# TGGT1_312110 – Apicoplast-associated thioredoxin family protein Atrx1 in Toxoplasma gondii

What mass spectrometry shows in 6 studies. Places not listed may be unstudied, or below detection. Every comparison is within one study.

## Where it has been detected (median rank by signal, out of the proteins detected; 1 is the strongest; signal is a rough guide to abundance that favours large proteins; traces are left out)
* tachyzoites: #290 of 4400 (3 studies, 240 to 400)
* cultured cells: #400 of 2600 (1 study)

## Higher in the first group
* cultured human cells | Toxoplasma gondii infection vs uninfected | quantified only in infected (n=6)

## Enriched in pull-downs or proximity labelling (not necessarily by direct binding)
* anti-HA immunoprecipitations from Toxoplasma gondii tachyzoites | SDHB-HA pull-down vs QCR2-HA pull-down | 2.4× (n=4)